**Protein composition of human lumbar dorsal root ganglia from organ donors [1-450 of 8555]**

Lumbar dorsal root ganglia were taken from adult organ donors with no recorded pain or neuropathy and frozen soon after recovery. The ganglion core was trimmed of surrounding connective tissue and separated from the attached nerve region before label-free DIA-PASEF proteomics. Dorsal root ganglia hold the cell bodies of primary sensory neurons, together with satellite glia, Schwann cells, immune cells, fibroblasts and blood vessels.

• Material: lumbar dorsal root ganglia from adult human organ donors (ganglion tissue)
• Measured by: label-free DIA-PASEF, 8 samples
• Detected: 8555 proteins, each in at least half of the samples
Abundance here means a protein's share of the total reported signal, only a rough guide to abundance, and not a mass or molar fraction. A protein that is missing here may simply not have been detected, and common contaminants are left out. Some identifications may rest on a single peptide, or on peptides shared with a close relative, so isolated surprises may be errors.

gene	accession	protein	share (%)
ALB	P02768	Albumin	1.3
VIM	P08670	Vimentin	0.97
DES	P17661	Desmin	0.85
H1-2	P16403	Histone H1.2	0.75
ACTB	P60709	Actin, cytoplasmic 1	0.7
H2BC5	P58876	Histone H2B type 1-D	0.62
DCN	P07585	Decorin	0.61
PMP2	P02689	Myelin P2 protein	0.59
H2AC21	Q8IUE6	Histone H2A type 2-B	0.57
IGHG1	P01857	Immunoglobulin heavy constant gamma 1	0.56
ANXA2	P07355	Annexin A2	0.55
EEF1A2	Q05639	Elongation factor 1-alpha 2	0.53
SERPINA1	P01009	Alpha-1-antitrypsin	0.52
H4C1	P62805	Histone H4	0.52
H2AC11	P0C0S8	Histone H2A type 1	0.52
OGN	P20774	Mimecan	0.51
PPIA	P62937	Peptidyl-prolyl cis-trans isomerase A	0.49
IGKC	P01834	Immunoglobulin kappa constant	0.48
GAPDH	P04406	Glyceraldehyde-3-phosphate dehydrogenase	0.47
PRPH	P41219	Peripherin	0.46
ORM1	P02763	Alpha-1-acid glycoprotein 1	0.44
TUBA1A	Q71U36	Tubulin alpha-1A chain	0.44
APOD	P05090	Apolipoprotein D	0.42
GFAP	P14136	Glial fibrillary acidic protein	0.42
INA	Q16352	Alpha-internexin	0.42
SERPINA3	P01011	Alpha-1-antichymotrypsin	0.4
IGLC7	A0M8Q6	Immunoglobulin lambda constant 7	0.39
NEFH	P12036	Neurofilament heavy polypeptide	0.39
NEFL	P07196	Neurofilament light polypeptide	0.39
HPX	P02790	Hemopexin	0.39
TUBB2A	Q13885	Tubulin beta-2A chain	0.38
HSP90AB1	P08238	Heat shock protein HSP 90-beta	0.36
MPZ	P25189	Myelin protein P0	0.36
LGALS1	P09382	Galectin-1	0.36
ANXA5	P08758	Annexin A5	0.35
IGHG2	P01859	Immunoglobulin heavy constant gamma 2	0.34
IGLC2	P0DOY2	Immunoglobulin lambda constant 2	0.34
HP	P00738	Haptoglobin	0.33
HBB	P68871	Hemoglobin subunit beta	0.33
ENO1	P06733	Alpha-enolase	0.33
TUBB	P07437	Tubulin beta chain	0.33
MBP	P02686	Myelin basic protein	0.33
PKM	P14618	Pyruvate kinase PKM	0.32
H1-1	Q02539	Histone H1.1	0.31
TF	P02787	Serotransferrin	0.31
APOA1	P02647	Apolipoprotein A-I	0.31
ATP5F1B	P06576	ATP synthase F(1) complex subunit beta, mitochondrial	0.3
H1-0	P07305	Histone H1.0	0.29
PEBP1	P30086	Phosphatidylethanolamine-binding protein 1	0.29
C3	P01024	Complement C3	0.29
VTN	P04004	Vitronectin	0.29
ALDOA	P04075	Fructose-bisphosphate aldolase A	0.29
PRELP	P51888	Prolargin	0.28
LMNA	P02545	Prelamin-A/C	0.28
IGHA1	P01876	Immunoglobulin heavy constant alpha 1	0.28
NEFM	P07197	Neurofilament medium polypeptide	0.27
PRX	Q9BXM0	Periaxin	0.27
HSPA6	P17066	Heat shock 70 kDa protein 6	0.27
UCHL1	P09936	Ubiquitin carboxyl-terminal hydrolase isozyme L1	0.26
LUM	P51884	Lumican	0.26
AHNAK	Q09666	Neuroblast differentiation-associated protein AHNAK	0.26
TPM1	P09493	Tropomyosin alpha-1 chain	0.25
COL6A3	P12111	Collagen alpha-3(VI) chain	0.25
BGN	P21810	Biglycan	0.25
UBB	P0CG47	Polyubiquitin-B	0.24
FGA	P02671	Fibrinogen alpha chain	0.24
PKLR	P30613	Pyruvate kinase PKLR	0.24
TUBB3	Q13509	Tubulin beta-3 chain	0.23
PRDX6	P30041	Peroxiredoxin-6	0.23
FGB	P02675	Fibrinogen beta chain	0.23
GSN	P06396	Gelsolin	0.23
COL6A1	P12109	Collagen alpha-1(VI) chain	0.23
HSP90AA1	P07900	Heat shock protein HSP 90-alpha	0.22
COL6A2	P12110	Collagen alpha-2(VI) chain	0.22
FGG	P02679	Fibrinogen gamma chain	0.22
FABP7	O15540	Fatty acid-binding protein, brain	0.22
YWHAG	P61981	14-3-3 protein gamma	0.21
CTSD	P07339	Cathepsin D	0.21
YWHAZ	P63104	14-3-3 protein zeta/delta	0.21
CALM1	P0DP23	Calmodulin-1	0.21
HSPA8	P11142	Heat shock cognate 71 kDa protein	0.21
MDH2	P40926	Malate dehydrogenase, mitochondrial	0.2
TXN	P10599	Thioredoxin	0.2
CFL1	P23528	Cofilin-1	0.2
ORM2	P19652	Alpha-1-acid glycoprotein 2	0.2
ADH1B	P00325	All-trans-retinol dehydrogenase [NAD(+)] ADH1B	0.19
PRDX1	Q06830	Peroxiredoxin-1	0.19
HSPA1A	P0DMV8	Heat shock 70 kDa protein 1A	0.19
TPM2	P07951	Tropomyosin beta chain	0.19
HNRNPA2B1	P22626	Heterogeneous nuclear ribonucleoproteins A2/B1	0.18
CNP	P09543	2',3'-cyclic-nucleotide 3'-phosphodiesterase	0.18
ATP5F1A	P25705	ATP synthase F(1) complex subunit alpha, mitochondrial	0.18
DPYSL2	Q16555	Dihydropyrimidinase-related protein 2	0.18
ALDOC	P09972	Fructose-bisphosphate aldolase C	0.18
SOD1	P00441	Superoxide dismutase [Cu-Zn]	0.17
ARHGDIA	P52565	Rho GDP-dissociation inhibitor 1	0.17
PARK7	Q99497	Parkinson disease protein 7	0.17
LDHB	P07195	L-lactate dehydrogenase B chain	0.17
PGAM1	P18669	Phosphoglycerate mutase 1	0.17
LDHA	P00338	L-lactate dehydrogenase A chain	0.17
AKR1B1	P15121	Aldo-keto reductase family 1 member B1	0.17
GNB1	P62873	Guanine nucleotide-binding protein G(I)/G(S)/G(T) subunit beta-1	0.17
PFN1	P07737	Profilin-1	0.17
ARF3	P61204	ADP-ribosylation factor 3	0.16
RDX	P35241	Radixin	0.16
YWHAB	P31946	14-3-3 protein beta/alpha	0.16
ANXA6	P08133	Annexin A6	0.16
SLC2A1	P11166	Solute carrier family 2, facilitated glucose transporter member 1	0.16
PDIA3	P30101	Protein disulfide-isomerase A3	0.16
IGLC1	P0CG04	Immunoglobulin lambda constant 1	0.16
TPM4	P67936	Tropomyosin alpha-4 chain	0.16
CAPZB	P47756	F-actin-capping protein subunit beta	0.16
APCS	P02743	Serum amyloid P-component	0.16
YWHAE	P62258	14-3-3 protein epsilon	0.15
MDH1	P40925	Malate dehydrogenase, cytoplasmic	0.15
COL14A1	Q05707	Collagen alpha-1(XIV) chain	0.15
MYH9	P35579	Myosin-9	0.15
SLC25A4	P12235	ADP/ATP translocase 1	0.15
RHOA	P61586	Transforming protein RhoA	0.15
TGFBI	Q15582	Transforming growth factor-beta-induced protein ig-h3	0.15
RAB10	P61026	Ras-related protein Rab-10	0.15
CRMP1	Q14194	Dihydropyrimidinase-related protein 1	0.15
H1-4	P10412	Histone H1.4	0.15
RTN4	Q9NQC3	Reticulon-4	0.15
GDI1	P31150	Rab GDP dissociation inhibitor alpha	0.15
EPPK1	P58107	Epiplakin	0.14
GC	P02774	Vitamin D-binding protein	0.14
SERPING1	P05155	Plasma protease C1 inhibitor	0.14
LAMC1	P11047	Laminin subunit gamma-1	0.14
TNNC2	P02585	Troponin C, skeletal muscle	0.14
MAP1B	P46821	Microtubule-associated protein 1B	0.14
SLC25A3	Q00325	Solute carrier family 25 member 3	0.14
HSPA5	P11021	Endoplasmic reticulum chaperone BiP	0.13
NID1	P14543	Nidogen-1	0.13
TALDO1	P37837	Transaldolase	0.13
EEF1G	P26641	Elongation factor 1-gamma	0.13
MACROH2A1	O75367	Core histone macro-H2A.1	0.13
APOH	P02749	Beta-2-glycoprotein 1	0.13
SLC25A5	P05141	ADP/ATP translocase 2	0.13
PGK1	P00558	Phosphoglycerate kinase 1	0.13
HSPA2	P54652	Heat shock-related 70 kDa protein 2	0.13
C4A	P0C0L4	Complement C4-A	0.13
HSPB1	P04792	Heat shock protein beta-1	0.12
HSP90B1	P14625	Endoplasmin	0.12
CANX	P27824	Calnexin	0.12
LAMB1	P07942	Laminin subunit beta-1	0.12
HSPG2	P98160	Basement membrane-specific heparan sulfate proteoglycan core protein	0.12
TKT	P29401	Transketolase	0.12
COL4A2	P08572	Collagen alpha-2(IV) chain	0.12
ACTN4	O43707	Alpha-actinin-4	0.12
FTH1	P02794	Ferritin heavy chain	0.12
PUS7	Q96PZ0	Pseudouridylate synthase 7 homolog	0.12
NID2	Q14112	Nidogen-2	0.12
GNAI2	P04899	Guanine nucleotide-binding protein G(i) subunit alpha-2	0.12
SOD3	P08294	Extracellular superoxide dismutase [Cu-Zn]	0.12
CAVIN1	Q6NZI2	Caveolae-associated protein 1	0.12
CBR1	P16152	Carbonyl reductase [NADPH] 1	0.12
CNDP2	Q96KP4	Cytosolic non-specific dipeptidase	0.12
RAC1	P63000	Ras-related C3 botulinum toxin substrate 1	0.12
EFTUD2	Q15029	116 kDa U5 small nuclear ribonucleoprotein component	0.12
H3-2	H3-2		0.11
CRYAB	P02511	Alpha-crystallin B chain	0.11
ACOT7	O00154	Cytosolic acyl coenzyme A thioester hydrolase	0.11
HSPE1	P61604	10 kDa heat shock protein, mitochondrial	0.11
RAN	P62826	GTP-binding nuclear protein Ran	0.11
COL1A2	P08123	Collagen alpha-2(I) chain	0.11
MED23	Q9ULK4	Mediator of RNA polymerase II transcription subunit 23	0.11
EPDR1	Q9UM22	Mammalian ependymin-related protein 1	0.11
COL1A1	P02452	Collagen alpha-1(I) chain	0.11
RPS3	P23396	Small ribosomal subunit protein uS3	0.11
LRG1	P02750	Leucine-rich alpha-2-glycoprotein	0.11
PPIB	P23284	Peptidyl-prolyl cis-trans isomerase B	0.11
EPB41L2	O43491	Band 4.1-like protein 2	0.11
FLNA	P21333	Filamin-A	0.11
SNCG	O76070	Gamma-synuclein	0.11
TAGLN	Q01995	Transgelin	0.11
CSRP1	P21291	Cysteine and glycine-rich protein 1	0.11
TPI1	P60174	Triosephosphate isomerase	0.1
HSPA9	P38646	Stress-70 protein, mitochondrial	0.1
LAMB2	P55268	Laminin subunit beta-2	0.1
CAP1	Q01518	Adenylyl cyclase-associated protein 1	0.1
COL28A1	Q2UY09	Collagen alpha-1(XXVIII) chain	0.1
CFB	P00751	Complement factor B	0.1
FBLN5	Q9UBX5	Fibulin-5	0.1
MYH10	P35580	Myosin-10	0.1
SOD2	P04179	Superoxide dismutase [Mn], mitochondrial	0.1
TUBB4B	P68371	Tubulin beta-4B chain	0.1
SPTAN1	Q13813	Spectrin alpha chain, non-erythrocytic 1	0.1
PRDX2	P32119	Peroxiredoxin-2	0.1
TRAP1	Q12931	Heat shock protein 75 kDa, mitochondrial	0.1
PLEC	Q15149	Plectin	0.1
MYL6	P60660	Myosin light polypeptide 6	0.099
YWHAH	Q04917	14-3-3 protein eta	0.099
KCTD12	Q96CX2	BTB/POZ domain-containing protein KCTD12	0.098
S100A10	P60903	Protein S100-A10	0.097
HP1BP3	Q5SSJ5	Heterochromatin protein 1-binding protein 3	0.097
RAP1A	P62834	Ras-related protein Rap-1A	0.095
SPTBN1	Q01082	Spectrin beta chain, non-erythrocytic 1	0.095
ANXA4	P09525	Annexin A4	0.094
SERPINC1	P01008	Antithrombin-III	0.094
AZGP1	P25311	Zinc-alpha-2-glycoprotein	0.094
HNRNPC	P07910	Heterogeneous nuclear ribonucleoproteins C1/C2	0.094
DPT	Q07507	Dermatopontin	0.094
EPHX1	P07099	Epoxide hydrolase 1	0.093
RAB1A	P62820	Ras-related protein Rab-1A	0.093
IGKV3-11	P04433	Immunoglobulin kappa variable 3-11	0.093
H2BU1	H2BU1		0.092
CAV1	Q03135	Caveolin-1	0.091
FKBP2	P26885	Peptidyl-prolyl cis-trans isomerase FKBP2	0.09
CKB	P12277	Creatine kinase B-type	0.09
TPM3	P06753	Tropomyosin alpha-3 chain	0.09
ACTG2	P63267	Actin, gamma-enteric smooth muscle	0.088
IGKV3-7	A0A075B6H7	Probable non-functional immunoglobulin kappa variable 3-7	0.088
VCL	P18206	Vinculin	0.087
WDR1	O75083	WD repeat-containing protein 1	0.087
CLU	P10909	Clusterin	0.087
CRP	P02741	C-reactive protein	0.086
EEF1A1	P68104	Elongation factor 1-alpha 1	0.086
RAB5A	P20339	Ras-related protein Rab-5A	0.086
ANXA1	P04083	Annexin A1	0.085
HBA1	P69905	Hemoglobin subunit alpha	0.084
RPL23A	P62750	Large ribosomal subunit protein uL23	0.084
H1-5	P16401	Histone H1.5	0.083
MSN	P26038	Moesin	0.082
EZR	P15311	Ezrin	0.082
CALR	P27797	Calreticulin	0.081
HPR	P00739	Haptoglobin-related protein	0.081
GNAI1	P63096	Guanine nucleotide-binding protein G(i) subunit alpha-1	0.08
IGHA2	P01877	Immunoglobulin heavy constant alpha 2	0.08
ALDH1A1	P00352	Aldehyde dehydrogenase 1A1	0.08
S100A1	P23297	Protein S100-A1	0.079
APOE	P02649	Apolipoprotein E	0.078
PSAP	P07602	Prosaposin	0.077
HLA-A	P04439	HLA class I histocompatibility antigen, A alpha chain	0.077
ATP5MG	O75964	ATP synthase F(0) complex subunit g, mitochondrial	0.077
ATP5MF	P56134	ATP synthase F(0) complex subunit f, mitochondrial	0.077
LAMA4	Q16363	Laminin subunit alpha-4	0.077
SPTB	P11277	Spectrin beta chain, erythrocytic	0.076
FN1	P02751	Fibronectin	0.076
SAMHD1	Q9Y3Z3	Deoxynucleoside triphosphate triphosphohydrolase SAMHD1	0.076
VCP	P55072	Transitional endoplasmic reticulum ATPase	0.076
RPS25	P62851	Small ribosomal subunit protein eS25	0.076
CAPZA1	P52907	F-actin-capping protein subunit alpha-1	0.075
ARPC4	P59998	Actin-related protein 2/3 complex subunit 4	0.075
COX4I1	P13073	Cytochrome c oxidase subunit 4 isoform 1, mitochondrial	0.074
RPL27A	P46776	Large ribosomal subunit protein uL15	0.074
MYL9	P24844	Myosin regulatory light polypeptide 9	0.074
STMN1	P16949	Stathmin	0.074
IGLL5	B9A064	Immunoglobulin lambda-like polypeptide 5	0.073
IGHG4	P01861	Immunoglobulin heavy constant gamma 4	0.073
TUBB4A	P04350	Tubulin beta-4A chain	0.072
EHD2	Q9NZN4	EH domain-containing protein 2	0.072
AGT	P01019	Angiotensinogen	0.072
NCL	P19338	Nucleolin	0.072
GSTP1	P09211	Glutathione S-transferase P	0.072
A2M	P01023	Alpha-2-macroglobulin	0.072
RPL31	P62899	Large ribosomal subunit protein eL31	0.071
CLIC1	O00299	Chloride intracellular channel protein 1	0.071
ATP1B1	P05026	Sodium/potassium-transporting ATPase subunit beta-1	0.071
LMNB2	Q03252	Lamin-B2	0.071
RPS18	P62269	Small ribosomal subunit protein uS13	0.07
NCAM1	P13591	Neural cell adhesion molecule 1	0.07
PLP1	P60201	Myelin proteolipid protein	0.07
COL18A1	P39060	Collagen alpha-1(XVIII) chain	0.07
LCP1	P13796	Plastin-2	0.07
ATP1A1	P05023	Sodium/potassium-transporting ATPase subunit alpha-1	0.07
HNRNPU	Q00839	Heterogeneous nuclear ribonucleoprotein U	0.07
GSTO1	P78417	Glutathione S-transferase omega-1	0.069
RPL7A	P62424	Large ribosomal subunit protein eL8	0.069
NME2	P22392	Nucleoside diphosphate kinase B	0.069
MYH11	P35749	Myosin-11	0.069
HNRNPA1	P09651	Heterogeneous nuclear ribonucleoprotein A1	0.069
VAT1	Q99536	Synaptic vesicle membrane protein VAT-1 homolog	0.068
LAMA2	P24043	Laminin subunit alpha-2	0.068
TPSAB1	Q15661	Tryptase alpha/beta-1	0.068
DPYSL3	Q14195	Dihydropyrimidinase-related protein 3	0.068
CAMSAP2	Q08AD1	Calmodulin-regulated spectrin-associated protein 2	0.067
TUFM	P49411	Elongation factor Tu, mitochondrial	0.067
SORBS1	Q9BX66	Sorbin and SH3 domain-containing protein 1	0.066
HNRNPK	P61978	Heterogeneous nuclear ribonucleoprotein K	0.066
HINT1	P49773	Adenosine 5'-monophosphoramidase HINT1	0.066
RPL8	P62917	Large ribosomal subunit protein uL2	0.066
PRDX5	P30044	Peroxiredoxin-5, mitochondrial	0.066
RPS8	P62241	Small ribosomal subunit protein eS8	0.066
CP	P00450	Ceruloplasmin	0.065
TSPAN8	P19075	Tetraspanin-8	0.065
ITGB1	P05556	Integrin beta-1	0.064
RPS9	P46781	Small ribosomal subunit protein uS4	0.064
PTGDS	P41222	Prostaglandin-H2 D-isomerase	0.064
RPL26	P61254	Large ribosomal subunit protein uL24	0.064
MAP4	P27816	Microtubule-associated protein 4	0.063
EIF4A1	P60842	Eukaryotic initiation factor 4A-I	0.063
CLTC	Q00610	Clathrin heavy chain 1	0.063
SH3BGRL3	Q9H299	SH3 domain-binding glutamic acid-rich-like protein 3	0.063
FLNB	O75369	Filamin-B	0.063
RAB7A	P51149	Ras-related protein Rab-7a	0.063
ARL6IP5	O75915	PRA1 family protein 3	0.063
RPS14	P62263	Small ribosomal subunit protein uS11	0.062
HNRNPD	Q14103	Heterogeneous nuclear ribonucleoprotein D0	0.062
HNRNPA3	P51991	Heterogeneous nuclear ribonucleoprotein A3	0.062
SEPTIN2	Q15019	Septin-2	0.062
ENO2	P09104	Gamma-enolase	0.062
HADHB	P55084	Trifunctional enzyme subunit beta, mitochondrial	0.062
P4HB	P07237	Protein disulfide-isomerase	0.061
ACTG1	P63261	Actin, cytoplasmic 2	0.061
UBA1	P22314	Ubiquitin-like modifier-activating enzyme 1	0.061
LASP1	Q14847	LIM and SH3 domain protein 1	0.061
KATNAL2	Q8IYT4	Katanin p60 ATPase-containing subunit A-like 2	0.061
HSD17B12	Q53GQ0	Very-long-chain 3-oxoacyl-CoA reductase	0.061
ITIH1	P19827	Inter-alpha-trypsin inhibitor heavy chain H1	0.061
EEF2	P13639	Elongation factor 2	0.06
EHD1	Q9H4M9	EH domain-containing protein 1	0.06
MACF1	MACF1		0.06
GPI	P06744	Glucose-6-phosphate isomerase	0.06
PURA	Q00577	Transcriptional activator protein Pur-alpha	0.059
MAP1A	P78559	Microtubule-associated protein 1A	0.059
RPL22	P35268	Large ribosomal subunit protein eL22	0.059
ITIH2	P19823	Inter-alpha-trypsin inhibitor heavy chain H2	0.059
CTSB	P07858	Cathepsin B	0.059
ATP5F1C	P36542	ATP synthase F(1) complex subunit gamma, mitochondrial	0.059
RAB12	Q6IQ22	Ras-related protein Rab-12	0.059
RPL13	P26373	Large ribosomal subunit protein eL13	0.058
HK1	P19367	Hexokinase-1	0.058
ACTN1	P12814	Alpha-actinin-1	0.058
PYGB	P11216	Glycogen phosphorylase, brain form	0.058
RACK1	P63244	Small ribosomal subunit protein RACK1	0.057
PDHA1	P08559	Pyruvate dehydrogenase E1 component subunit alpha, somatic form, mitochondrial	0.057
KNG1	P01042	Kininogen-1	0.057
ACO2	Q99798	Aconitate hydratase, mitochondrial	0.057
ACTBL2	Q562R1	Beta-actin-like protein 2	0.057
CYB5R3	P00387	NADH-cytochrome b5 reductase 3	0.057
CADM4	Q8NFZ8	Cell adhesion molecule 4	0.057
AKAP12	Q02952	A-kinase anchor protein 12	0.057
IGKV4-1	P06312	Immunoglobulin kappa variable 4-1	0.057
CCT4	P50991	T-complex protein 1 subunit delta	0.056
GLO1	Q04760	Lactoylglutathione lyase	0.056
F13A1	P00488	Coagulation factor XIII A chain	0.056
PRDX3	P30048	Thioredoxin-dependent peroxide reductase, mitochondrial	0.056
BCAM	P50895	Basal cell adhesion molecule	0.056
ILF3	Q12906	Interleukin enhancer-binding factor 3	0.056
BLVRB	P30043	Flavin reductase (NADPH)	0.056
FUS	P35637	RNA-binding protein FUS	0.056
CCT3	P49368	T-complex protein 1 subunit gamma	0.056
CFL2	Q9Y281	Cofilin-2	0.056
RPL10A	P62906	Large ribosomal subunit protein uL1	0.056
GSTM2	P28161	Glutathione S-transferase Mu 2	0.056
RPL7	P18124	Large ribosomal subunit protein uL30	0.056
ITIH4	Q14624	Inter-alpha-trypsin inhibitor heavy chain H4	0.055
FARSA	Q9Y285	Phenylalanine--tRNA ligase alpha subunit	0.055
MT-CO2	P00403	Cytochrome c oxidase subunit 2	0.055
SEPTIN7	Q16181	Septin-7	0.055
C4B	P0C0L5	Complement C4-B	0.055
ESD	P10768	S-formylglutathione hydrolase	0.055
RPS16	P62249	Small ribosomal subunit protein uS9	0.054
CSTB	P04080	Cystatin-B	0.054
VAPA	Q9P0L0	Vesicle-associated membrane protein-associated protein A	0.054
RSU1	Q15404	Ras suppressor protein 1	0.054
PFN2	P35080	Profilin-2	0.054
ALDH9A1	P49189	4-trimethylaminobutyraldehyde dehydrogenase	0.054
ACADVL	P49748	Very long-chain specific acyl-CoA dehydrogenase, mitochondrial	0.054
ARL8A	Q96BM9	ADP-ribosylation factor-like protein 8A	0.054
RPS3A	P61247	Small ribosomal subunit protein eS1	0.054
CS	O75390	Citrate synthase, mitochondrial	0.054
A1BG	P04217	Alpha-1B-glycoprotein	0.054
RPL17	P18621	Large ribosomal subunit protein uL22	0.054
TUBA4A	P68366	Tubulin alpha-4A chain	0.054
SRSF1	Q07955	Serine/arginine-rich splicing factor 1	0.053
CD47	Q08722	Leukocyte surface antigen CD47	0.053
RPL21	P46778	Large ribosomal subunit protein eL21	0.053
RPL6	Q02878	Large ribosomal subunit protein eL6	0.053
GNA11	P29992	Guanine nucleotide-binding protein subunit alpha-11	0.053
DYNLL1	P63167	Dynein light chain 1, cytoplasmic	0.053
RPL10	P27635	Large ribosomal subunit protein uL16	0.053
SERPINB6	P35237	Serpin B6	0.052
NDRG1	Q92597	Protein NDRG1	0.052
ACTR2	P61160	Actin-related protein 2	0.052
NPM1	P06748	Nucleophosmin	0.052
C9	P02748	Complement component C9	0.052
LMNB1	P20700	Lamin-B1	0.052
PPT1	P50897	Palmitoyl-protein thioesterase 1	0.051
RPS6	P62753	Small ribosomal subunit protein eS6	0.051
EIF5A	P63241	Eukaryotic translation initiation factor 5A-1	0.051
HSPD1	P10809	60 kDa heat shock protein, mitochondrial	0.051
ALDH6A1	Q02252	Methylmalonate-semialdehyde/malonate-semialdehyde dehydrogenase [acylating], mitochondrial	0.051
HMGB1	P09429	High mobility group protein B1	0.05
YWHAQ	P27348	14-3-3 protein theta	0.05
GOT2	P00505	Aspartate aminotransferase, mitochondrial	0.05
SERPINB9	P50453	Serpin B9	0.05
RPN1	P04843	Dolichyl-diphosphooligosaccharide--protein glycosyltransferase subunit 1	0.049
HSPA12A	O43301	Heat shock 70 kDa protein 12A	0.049
NME1	P15531	Nucleoside diphosphate kinase A	0.049
CFH	P08603	Complement factor H	0.049
TUBB2B	Q9BVA1	Tubulin beta-2B chain	0.048
COTL1	Q14019	Coactosin-like protein	0.048
PPA1	Q15181	Inorganic pyrophosphatase	0.048
RPSA	P08865	Small ribosomal subunit protein uS2	0.048
CALD1	Q05682	Caldesmon	0.048
ERP29	P30040	Endoplasmic reticulum resident protein 29	0.048
CLIC4	Q9Y696	Chloride intracellular channel protein 4	0.048
GLUD1	P00367	Glutamate dehydrogenase 1, mitochondrial	0.048
H1-10	Q92522	Histone H1.10	0.048
GPX3	P22352	Glutathione peroxidase 3	0.047
HADHA	P40939	Trifunctional enzyme subunit alpha, mitochondrial	0.047
ASAH1	Q13510	Acid ceramidase	0.047
RPL35	P42766	Large ribosomal subunit protein uL29	0.047
BCAP31	P51572	B-cell receptor-associated protein 31	0.047
LGALS3BP	Q08380	Galectin-3-binding protein	0.047
COL12A1	Q99715	Collagen alpha-1(XII) chain	0.047
RPL36	Q9Y3U8	Large ribosomal subunit protein eL36	0.047
AGRN	O00468	Agrin	0.046
S100B	P04271	Protein S100-B	0.046
TCP1	P17987	T-complex protein 1 subunit alpha	0.046
MIF	P14174	Macrophage migration inhibitory factor	0.045
LGALS3	P17931	Galectin-3	0.045
HNRNPF	P52597	Heterogeneous nuclear ribonucleoprotein F	0.045
OLFML1	Q6UWY5	Olfactomedin-like protein 1	0.045
TNXB	P22105	Tenascin-X	0.045
ACTR1A	P61163	Alpha-centractin	0.045
DDAH2	O95865	Putative hydrolase DDAH2	0.045
VDAC2	P45880	Non-selective voltage-gated ion channel VDAC2	0.045
MYO1C	O00159	Unconventional myosin-Ic	0.045
RPL11	P62913	Large ribosomal subunit protein uL5	0.045
CDC42	P60953	Cell division control protein 42 homolog	0.045
ITGB4	P16144	Integrin beta-4	0.044
RPS2	P15880	Small ribosomal subunit protein uS5	0.044
TAGLN2	P37802	Transgelin-2	0.044
CPNE2	Q96FN4	Copine-2	0.044
DLST	P36957	Dihydrolipoyllysine-residue succinyltransferase component of 2-oxoglutarate dehydrogenase complex, mitochondrial	0.044
PPP2R1A	P30153	Serine/threonine-protein phosphatase 2A 65 kDa regulatory subunit A alpha isoform	0.044
TMED9	Q9BVK6	Transmembrane emp24 domain-containing protein 9	0.044
PGD	P52209	6-phosphogluconate dehydrogenase, decarboxylating	0.043
RPL30	P62888	Large ribosomal subunit protein eL30	0.043
IGKV2-29	A2NJV5	Immunoglobulin kappa variable 2-29	0.043
SLITRK4	Q8IW52	SLIT and NTRK-like protein 4	0.043
TLN1	Q9Y490	Talin-1	0.043
FBN1	P35555	Fibrillin-1	0.043
VDAC1	P21796	Non-selective voltage-gated ion channel VDAC1	0.043
GPX1	P07203	Glutathione peroxidase 1	0.042
RAB11B	Q15907	Ras-related protein Rab-11B	0.042
EEF1B2	P24534	Elongation factor 1-beta	0.042
IGHV3-74	A0A0B4J1X5	Immunoglobulin heavy variable 3-74	0.042
CAVIN3	Q969G5	Caveolae-associated protein 3	0.042
MAPK1	P28482	Mitogen-activated protein kinase 1	0.042
DYNC1H1	Q14204	Cytoplasmic dynein 1 heavy chain 1	0.042
DDAH1	O94760	N(G),N(G)-dimethylarginine dimethylaminohydrolase 1	0.042
IDH1	O75874	Isocitrate dehydrogenase [NADP] cytoplasmic	0.041
RPL15	P61313	Large ribosomal subunit protein eL15	0.041
IMMT	Q16891	MICOS complex subunit MIC60	0.041
LAMA1	P25391	Laminin subunit alpha-1	0.041
VWA1	Q6PCB0	von Willebrand factor A domain-containing protein 1	0.041

Neuronal intermediate filaments rank high, including peripherin, alpha-internexin and the light and heavy neurofilaments, alongside the elongation factor EEF1A2, which is restricted to neurons and muscle. Myelin proteins from Schwann cells (PMP2, MPZ, MBP) and matrix proteoglycans such as decorin and mimecan are also prominent. Albumin, immunoglobulins, haptoglobin and hemoglobin come from blood and interstitial fluid retained in the tissue.